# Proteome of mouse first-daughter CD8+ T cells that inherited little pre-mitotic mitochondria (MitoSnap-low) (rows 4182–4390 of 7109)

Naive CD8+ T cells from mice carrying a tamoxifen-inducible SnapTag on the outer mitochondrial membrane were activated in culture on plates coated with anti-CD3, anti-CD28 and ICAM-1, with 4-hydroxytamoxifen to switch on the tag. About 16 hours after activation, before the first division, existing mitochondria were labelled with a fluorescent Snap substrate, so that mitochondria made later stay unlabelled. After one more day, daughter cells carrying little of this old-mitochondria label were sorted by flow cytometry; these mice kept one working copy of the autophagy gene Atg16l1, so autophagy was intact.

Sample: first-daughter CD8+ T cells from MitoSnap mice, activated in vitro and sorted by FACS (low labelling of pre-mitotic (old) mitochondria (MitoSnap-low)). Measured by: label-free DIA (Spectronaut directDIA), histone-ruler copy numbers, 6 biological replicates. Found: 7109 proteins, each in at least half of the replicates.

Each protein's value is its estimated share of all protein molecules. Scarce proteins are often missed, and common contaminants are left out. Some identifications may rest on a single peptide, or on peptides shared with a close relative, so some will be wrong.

4182. Tmem263, Transmembrane protein 263: 5.8 ppm, seen in 5 of 6
4183. Plod3, Multifunctional procollagen lysine hydroxylase and glycosyltransferase LH3: 5.8 ppm
4184. Mia3, Transport and Golgi organization protein 1 homolog: 5.8 ppm
4185. Trappc13, Trafficking protein particle complex subunit 13: 5.8 ppm
4186. Spty2d1, Protein SPT2 homolog: 5.8 ppm
4187. Exoc8, Exocyst complex component 8: 5.8 ppm
4188. Coil, Coilin: 5.8 ppm
4189. Ntaq1, Protein N-terminal glutamine amidohydrolase: 5.8 ppm
4190. Dus1l, tRNA-dihydrouridine(16/17) synthase [NAD(P)(+)]-like: 5.8 ppm
4191. Rabgap1, Rab GTPase-activating protein 1: 5.8 ppm
4192. Rabgef1, Rab5 GDP/GTP exchange factor: 5.7 ppm
4193. Ddb2, DNA damage-binding protein 2: 5.7 ppm
4194. Alg2, Alpha-1,3/1,6-mannosyltransferase ALG2: 5.7 ppm
4195. Dvl2, Segment polarity protein dishevelled homolog DVL-2: 5.7 ppm
4196. H6pd, GDH/6PGL endoplasmic bifunctional protein: 5.7 ppm
4197. Rsrc2, Arginine/serine-rich coiled-coil protein 2: 5.7 ppm
4198. Wnk1, Serine/threonine-protein kinase WNK1: 5.7 ppm
4199. Shc1, SHC-transforming protein 1: 5.7 ppm
4200. Hectd3, E3 ubiquitin-protein ligase HECTD3: 5.7 ppm
4201. Nopchap1, NOP protein chaperone 1: 5.7 ppm
4202. Casp1, Caspase-1: 5.7 ppm
4203. Ythdc2, 3'-5' RNA helicase YTHDC2: 5.7 ppm
4204. Katna1, Katanin p60 ATPase-containing subunit A1: 5.7 ppm
4205. Selenos, Selenoprotein S: 5.7 ppm
4206. Whr1, Winged helix repair factor 1: 5.7 ppm
4207. Wrap53, Telomerase Cajal body protein 1: 5.7 ppm
4208. Yeats4, YEATS domain-containing protein 4: 5.7 ppm
4209. Med22, Mediator of RNA polymerase II transcription subunit 22: 5.7 ppm
4210. Arfip2, Arfaptin-2: 5.7 ppm
4211. Nuf2, Kinetochore protein Nuf2: 5.7 ppm
4212. Adam10, Disintegrin and metalloproteinase domain-containing protein 10: 5.7 ppm
4213. Casp2, Caspase-2: 5.7 ppm
4214. Lyz1, Lysozyme C-1: 5.6 ppm
4215. Alg8, Dolichyl pyrophosphate Glc1Man9GlcNAc2 alpha-1,3-glucosyltransferase: 5.6 ppm
4216. Trappc11, Trafficking protein particle complex subunit 11: 5.6 ppm
4217. Trp53i11, Tumor protein p53-inducible protein 11: 5.6 ppm
4218. Ctc1, CST complex subunit CTC1: 5.6 ppm
4219. Hcfc2, Host cell factor 2: 5.6 ppm
4220. Ptbp2, Polypyrimidine tract-binding protein 2: 5.6 ppm
4221. Wdr45, WD repeat domain phosphoinositide-interacting protein 4: 5.6 ppm
4222. B3galt6, Beta-1,3-galactosyltransferase 6: 5.6 ppm
4223. Nadk2, NAD kinase 2, mitochondrial: 5.6 ppm
4224. Tab1, TGF-beta-activated kinase 1 and MAP3K7-binding protein 1: 5.6 ppm
4225. Tubgcp4, Gamma-tubulin complex component 4: 5.6 ppm
4226. Cenpa, Histone H3-like centromeric protein A: 5.6 ppm
4227. Rap2b, Ras-related protein Rap-2b: 5.6 ppm
4228. Rabl6, Rab-like protein 6: 5.6 ppm
4229. Arb2a, Cotranscriptional regulator ARB2A: 5.6 ppm
4230. Scaf8, SR-related and CTD-associated factor 8: 5.6 ppm
4231. Nde1, Nuclear distribution protein nudE homolog 1: 5.6 ppm
4232. Uxs1, UDP-glucuronic acid decarboxylase 1: 5.6 ppm
4233. Stx7, Syntaxin-7: 5.6 ppm
4234. Tollip, Toll-interacting protein: 5.6 ppm
4235. Map4k4, Mitogen-activated protein kinase kinase kinase kinase 4: 5.5 ppm
4236. Vps72, Vacuolar protein sorting-associated protein 72 homolog: 5.5 ppm
4237. Nfyb, Nuclear transcription factor Y subunit beta: 5.5 ppm
4238. Pdcl, Phosducin-like protein: 5.5 ppm
4239. Scamp4, Secretory carrier-associated membrane protein 4: 5.5 ppm
4240. Creg1, Protein CREG1: 5.5 ppm
4241. Plekhf2, Pleckstrin homology domain-containing family F member 2: 5.5 ppm
4242. Tyw1, S-adenosyl-L-methionine-dependent tRNA 4-demethylwyosine synthase TYW1: 5.5 ppm
4243. Cnot6l, CCR4-NOT transcription complex subunit 6-like: 5.5 ppm
4244. Parg, Poly(ADP-ribose) glycohydrolase: 5.5 ppm
4245. Sec16a, Protein transport protein Sec16A: 5.5 ppm
4246. Amdhd2, N-acetylglucosamine-6-phosphate deacetylase: 5.5 ppm
4247. Klc2, Kinesin light chain 2: 5.5 ppm
4248. Dsn1, Kinetochore-associated protein DSN1 homolog: 5.5 ppm
4249. Gpr171, G-protein coupled receptor 171: 5.5 ppm
4250. Ppm1h, Protein phosphatase 1H: 5.5 ppm
4251. Hsd17b7, 3-keto-steroid reductase/17-beta-hydroxysteroid dehydrogenase 7: 5.5 ppm
4252. Nadk, NAD kinase: 5.5 ppm
4253. Kifbp, KIF-binding protein: 5.5 ppm
4254. Cryzl1, Quinone oxidoreductase-like protein 1: 5.5 ppm
4255. Agpat5, 1-acyl-sn-glycerol-3-phosphate acyltransferase epsilon: 5.5 ppm
4256. Map2k6, Dual specificity mitogen-activated protein kinase kinase 6: 5.5 ppm
4257. Acap2, Arf-GAP with coiled-coil, ANK repeat and PH domain-containing protein 2: 5.4 ppm
4258. Dlg1, Disks large homolog 1: 5.4 ppm
4259. Epsti1, Epithelial-stromal interaction protein 1: 5.4 ppm, seen in 5 of 6
4260. Gpx2, Glutathione peroxidase 2: 5.4 ppm
4261. Cib1, Calcium and integrin-binding protein 1: 5.4 ppm
4262. Slc4a7, Sodium bicarbonate cotransporter 3: 5.4 ppm
4263. Nsd2, Histone-lysine N-methyltransferase NSD2: 5.4 ppm
4264. Ube2j2, Ubiquitin-conjugating enzyme E2 J2: 5.4 ppm
4265. Atxn2, Ataxin-2: 5.4 ppm
4266. Aagab, Alpha- and gamma-adaptin-binding protein p34: 5.4 ppm
4267. Cog6, Conserved oligomeric Golgi complex subunit 6: 5.4 ppm
4268. B1ARW8, Uncharacterized protein C1orf122 homolog: 5.4 ppm
4269. Otud5, OTU domain-containing protein 5: 5.4 ppm
4270. Sharpin, Sharpin: 5.4 ppm
4271. Ppp1r21, Protein phosphatase 1 regulatory subunit 21: 5.4 ppm
4272. Znf512, Zinc finger protein 512: 5.4 ppm
4273. Trim33, E3 ubiquitin-protein ligase TRIM33: 5.4 ppm
4274. Cpt2, Carnitine O-palmitoyltransferase 2, mitochondrial: 5.4 ppm
4275. Lclat1, Lysocardiolipin acyltransferase 1: 5.4 ppm
4276. Ccdc167, Coiled-coil domain-containing protein 167: 5.4 ppm
4277. Adat3, Probable inactive tRNA-specific adenosine deaminase-like protein 3: 5.3 ppm
4278. H2bc18, Histone H2B type 2-B: 5.3 ppm
4279. Mtmr1, Phosphatidylinositol-3-phosphate phosphatase MTMR1: 5.3 ppm
4280. Cactin, Splicing factor Cactin: 5.3 ppm
4281. Map4k2, Mitogen-activated protein kinase kinase kinase kinase 2: 5.3 ppm
4282. Dido1, Death-inducer obliterator 1: 5.3 ppm
4283. Rbbp9, Serine hydrolase RBBP9: 5.3 ppm
4284. Vps33a, Vacuolar protein sorting-associated protein 33A: 5.3 ppm
4285. Pdcd2l, Programmed cell death protein 2-like: 5.3 ppm
4286. Vrk3, Serine/threonine-protein kinase VRK3: 5.3 ppm
4287. Gramd4, GRAM domain-containing protein 4: 5.3 ppm
4288. R3hcc1, R3H and coiled-coil domain-containing protein 1: 5.3 ppm
4289. Tasor, Protein TASOR: 5.3 ppm
4290. Mef2d, Myocyte-specific enhancer factor 2D: 5.3 ppm
4291. Eef1a2, Elongation factor 1-alpha 2: 5.2 ppm
4292. Pop7, Ribonuclease P protein subunit p20: 5.2 ppm
4293. Fam111a, Serine protease FAM111A: 5.2 ppm
4294. Lipa, Lysosomal acid lipase/cholesteryl ester hydrolase: 5.2 ppm
4295. Ints2, Integrator complex subunit 2: 5.2 ppm
4296. Ncor1, Nuclear receptor corepressor 1: 5.2 ppm
4297. Gla, Alpha-galactosidase A: 5.2 ppm
4298. Usp8, Ubiquitin carboxyl-terminal hydrolase 8: 5.2 ppm
4299. Kif20b, Kinesin-like protein KIF20B: 5.2 ppm
4300. Phc2, Polyhomeotic-like protein 2: 5.2 ppm
4301. Cdyl, Chromodomain Y-like protein: 5.2 ppm
4302. Zcchc10, Zinc finger CCHC domain-containing protein 10: 5.2 ppm
4303. Tor2a, Torsin-2A: 5.2 ppm
4304. Becn1, Beclin-1: 5.2 ppm
4305. Washc5, WASH complex subunit 5: 5.2 ppm
4306. Abcc1, Multidrug resistance-associated protein 1: 5.2 ppm
4307. Rabac1, Prenylated Rab acceptor protein 1: 5.2 ppm
4308. Kctd12, BTB/POZ domain-containing protein KCTD12: 5.2 ppm
4309. D8Ertd738e, Leydig cell tumor 10 kDa protein homolog: 5.2 ppm
4310. Stambp, STAM-binding protein: 5.2 ppm
4311. Ecd, Protein ecdysoneless homolog: 5.2 ppm
4312. Ndufa1, NADH dehydrogenase [ubiquinone] 1 alpha subcomplex subunit 1: 5.2 ppm, seen in 3 of 6
4313. Fbxo6, F-box only protein 6: 5.2 ppm
4314. Chtf8, Chromosome transmission fidelity protein 8 homolog: 5.2 ppm
4315. Znf326, DBIRD complex subunit ZNF326: 5.2 ppm
4316. Mtmr2, Phosphatidylinositol-3,5-bisphosphate 3-phosphatase MTMR2: 5.2 ppm
4317. Mrpl30, Large ribosomal subunit protein uL30m: 5.2 ppm
4318. Nufip1, FMR1-interacting protein NUFIP1: 5.2 ppm
4319. Tbc1d22a, TBC1 domain family member 22A: 5.2 ppm
4320. Pltp, Phospholipid transfer protein: 5.1 ppm, seen in 4 of 6
4321. Ormdl2, ORM1-like protein 2: 5.1 ppm
4322. Nbeal2, Neurobeachin-like protein 2: 5.1 ppm
4323. Cxxc1, CXXC-type zinc finger protein 1: 5.1 ppm
4324. Rock1, Rho-associated protein kinase 1: 5.1 ppm
4325. Lsm11, U7 snRNA-associated Sm-like protein LSm11: 5.1 ppm
4326. Bach2, Transcription regulator protein BACH2: 5.1 ppm
4327. Sdr39u1, Epimerase family protein SDR39U1: 5.1 ppm, seen in 5 of 6
4328. Snupn, Snurportin-1: 5.1 ppm
4329. Mtmr6, Phosphatidylinositol-3,5-bisphosphate 3-phosphatase MTMR6: 5.1 ppm
4330. Tm9sf1, Transmembrane 9 superfamily member 1: 5.1 ppm
4331. Taf12, Transcription initiation factor TFIID subunit 12: 5.1 ppm
4332. Ankrd13a, Ankyrin repeat domain-containing protein 13A: 5.1 ppm
4333. Prc1, Protein regulator of cytokinesis 1: 5.1 ppm
4334. Ggh, Gamma-glutamyl hydrolase: 5.1 ppm
4335. Med18, Mediator of RNA polymerase II transcription subunit 18: 5.1 ppm
4336. Dph6, Diphthine--ammonia ligase: 5.1 ppm
4337. Golph3l, Golgi phosphoprotein 3-like: 5.1 ppm
4338. Acp6, Lysophosphatidic acid phosphatase type 6: 5.1 ppm
4339. Pla2g12a, Group XIIA secretory phospholipase A2: 5.1 ppm
4340. Rbm45, RNA-binding protein 45: 5.1 ppm
4341. Smpd1, Sphingomyelin phosphodiesterase: 5.1 ppm
4342. Znf280c, Zinc finger protein 280C: 5.1 ppm
4343. Mettl15, 12S rRNA N(4)-cytidine methyltransferase METTL15: 5 ppm, seen in 5 of 6
4344. Dph7, Diphthine methyltransferase: 5 ppm
4345. Wdr37, WD repeat-containing protein 37: 5 ppm
4346. Pold4, DNA polymerase delta subunit 4: 5 ppm
4347. Cdca7l, Cell division cycle-associated 7-like protein: 5 ppm
4348. Pop5, Ribonuclease P/MRP protein subunit POP5: 5 ppm
4349. Sde2, Splicing regulator SDE2: 5 ppm
4350. Haus2, HAUS augmin-like complex subunit 2: 5 ppm
4351. Adissp, Adipose-secreted signaling protein: 5 ppm
4352. Slc35b2, Adenosine 3'-phospho 5'-phosphosulfate transporter 1: 5 ppm
4353. Fyttd1, UAP56-interacting factor: 5 ppm
4354. Crem, cAMP-responsive element modulator: 5 ppm
4355. Atf7ip, Activating transcription factor 7-interacting protein 1: 5 ppm
4356. Crip2, Cysteine-rich protein 2: 5 ppm
4357. Saraf, Store-operated calcium entry-associated regulatory factor: 5 ppm
4358. Kif20a, Kinesin-like protein KIF20A: 5 ppm
4359. Stag1, Cohesin subunit SA-1: 5 ppm
4360. Usf2, Upstream stimulatory factor 2: 5 ppm
4361. Fpgs, Folylpolyglutamate synthase, mitochondrial: 5 ppm
4362. Hdhd3, Haloacid dehalogenase-like hydrolase domain-containing protein 3: 5 ppm
4363. Smyd2, N-lysine methyltransferase SMYD2: 5 ppm
4364. Shq1, Protein SHQ1 homolog: 5 ppm
4365. Bphl, Serine hydrolase BPHL: 5 ppm
4366. Mphosph8, M-phase phosphoprotein 8: 5 ppm
4367. Dyrk1b, Dual specificity tyrosine-phosphorylation-regulated kinase 1B: 5 ppm
4368. Dennd4b, DENN domain-containing protein 4B: 5 ppm
4369. Lsm10, U7 snRNA-associated Sm-like protein LSm10: 5 ppm
4370. Q5XFZ0, UPF0711 protein C18orf21 homolog: 5 ppm
4371. Kat8, Histone acetyltransferase KAT8: 5 ppm
4372. Hemgn, Hemogen: 5 ppm, seen in 5 of 6
4373. Cox16, Cytochrome c oxidase assembly protein COX16 homolog, mitochondrial: 5 ppm
4374. Cc2d1a, Coiled-coil and C2 domain-containing protein 1A: 5 ppm
4375. Abcb1b, ATP-dependent translocase ABCB1: 4.9 ppm
4376. Sfxn2, Sideroflexin-2: 4.9 ppm
4377. Slc39a7, Zinc transporter SLC39A7: 4.9 ppm
4378. Taf5, Transcription initiation factor TFIID subunit 5: 4.9 ppm
4379. Smap1, Stromal membrane-associated protein 1: 4.9 ppm
4380. Snx20, Sorting nexin-20: 4.9 ppm
4381. Kras, GTPase KRas: 4.9 ppm
4382. Usp16, Ubiquitin carboxyl-terminal hydrolase 16: 4.9 ppm
4383. Ehmt2, Histone-lysine N-methyltransferase EHMT2: 4.9 ppm
4384. Rbmx2, RNA-binding motif protein, X-linked 2: 4.9 ppm
4385. Zbtb7a, Zinc finger and BTB domain-containing protein 7A: 4.9 ppm
4386. Slc50a1, Sugar transporter SWEET1: 4.9 ppm
4387. Arid2, AT-rich interactive domain-containing protein 2: 4.9 ppm
4388. Sla2, Src-like-adapter 2: 4.9 ppm, seen in 5 of 6
4389. Nme4, Nucleoside diphosphate kinase, mitochondrial: 4.9 ppm
4390. Hax1, HCLS1-associated protein X-1: 4.9 ppm